Srf (Serum response factor), Mus musculus

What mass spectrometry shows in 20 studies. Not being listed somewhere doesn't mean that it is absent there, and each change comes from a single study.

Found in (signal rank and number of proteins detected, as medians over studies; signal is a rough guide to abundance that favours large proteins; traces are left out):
induced regulatory T cells [rank 1500 of 3800 (1 study)]
thoracic aorta [rank 3200 of 7900 (1 study)]
heart left ventricle [rank 3300 of 5000 (1 study)]
spinal cord macrophages [rank 4500 of 8400 (1 study)]
lung fibroblasts [rank 4200 of 7100 (1 study)]
MH22a cells [rank 4300 of 6300 (1 study)]
cortical neurons [rank 5200 of 8600 (1 study)]
Th2 cells [rank 4900 of 7200 (1 study)]
visceral adipose tissue [rank 5600 of 8700 (1 study)]
brain [rank 6000 of 9400 (1 study)]
kidney glomerulus [rank 5900 of 8800 (1 study)]
embryonic fibroblasts [rank 6000 of 9000 (1 study)]
glomeruli [rank 6400 of 9700 (1 study)]

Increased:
tibial bone marrow of adult male C57BL/6JCrl mice; adenine-induced chronic kidney disease vs control diet, both vehicle-treated: 1.6× (n=5)

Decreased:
primary B cells from mouse lymph nodes; activated vs naive: quantified only in Naive (n=3)
CD19+ B cells sorted from lymph nodes of adult C57BL/6 mice; LPS and IL-4 (24 h) vs naive: 1.8× (n=3)
splenic CD23+ B cells from mice, purified and stimulated in vitro; TLR9 ligand added vs none, in wild-type B cells stimulated with anti-IgM and anti-CD40: 1.5× (n=4)
splenic CD23+ B cells from mice, purified and stimulated in vitro; TLR9 ligand added vs none, in Rock1 knockout B cells stimulated with anti-IgM and anti-CD40: 1.3× (n=4)
B cells purified from lymph nodes of adult C57BL/6 mice; anti-CD40 (40 h) vs naive: 3.3× (n=3)
B cells purified from lymph nodes of adult C57BL/6 mice; anti-CD40 + IL-4 (40 h) vs naive: 7.7× (n=3)
B cells purified from lymph nodes of adult C57BL/6 mice; anti-IgM (40 h) vs naive: quantified only in naive (n=3)
B cells purified from lymph nodes of adult C57BL/6 mice; anti-IgM + anti-CD40 (40 h) vs naive: 8.8× (n=3)
B cells purified from lymph nodes of adult C57BL/6 mice; anti-IgM + anti-CD40 + IL-4 (40 h) vs naive: 5.6× (n=3)
FACS-sorted blood progenitor cells from mice; GATA-2 -77 enhancer mutant vs wild type: 1.5× (n=3)
cytoplasmic fraction of bone marrow cells from INR leukemic mice co-cultured with bone marrow endothelial cells; Compound 27 Elovl1 inhibitor (5 days) vs vehicle: 1.6× (n=3)
quiescent primary lung fibroblasts from mice, grown to confluence in culture; 450 mOsm/l medium vs 350 mOsm/l control, both at 37 °C: 1.7× (n=2)
quiescent primary lung fibroblasts from mice, grown to confluence in culture; 32 °C vs 37 °C, both in 350 mOsm/l medium: 1.7× (n=2)

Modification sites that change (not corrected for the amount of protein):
S217 phosphorylation (Q9JM73): mouse Ba/F3 pro-B cells expressing JAK2; JAK2 V617F vs wild-type JAK2, both untreated: quantified only in V617F untreated (n=4)
S220 phosphorylation (Q9JM73): hearts of 15-week-old male FVB mice; ErbB2 knock-in with ERRα knockout vs wild type: 2× higher (n=5)
S220 phosphorylation (Q9JM73): quiescent primary lung fibroblasts from mice, grown to confluence in culture; 450 mOsm/l medium vs 350 mOsm/l control, both at 37 °C: 1.6× lower (n=2)
S220 phosphorylation (Q9JM73): quiescent primary lung fibroblasts from mice, grown to confluence in culture; 32 °C vs 37 °C, both in 350 mOsm/l medium: 1.5× lower (n=2)